# Tc00.1047053511285.40 (Uncharacterized protein) in Trypanosoma cruzi [Q4DHA2]

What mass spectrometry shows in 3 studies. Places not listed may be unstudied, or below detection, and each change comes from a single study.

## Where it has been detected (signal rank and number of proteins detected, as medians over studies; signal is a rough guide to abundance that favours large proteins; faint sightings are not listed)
- epimastigotes; rank 1300 of 7500 (1 study)
- trypomastigotes; rank 1300 of 3400 (1 study)
- cultured cells; rank 1600 of 2600 (2 studies, 1200 to 2000)
- amastigotes; rank 3200 of 4700 (1 study)

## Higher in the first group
- Trypanosoma cruzi Sylvio X10 metacyclic trypomastigotes purified from culture vs Trypanosoma cruzi Sylvio X10 epimastigotes from axenic culture; metacyclic trypomastigotes vs epimastigotes: 2.1-fold (n=4)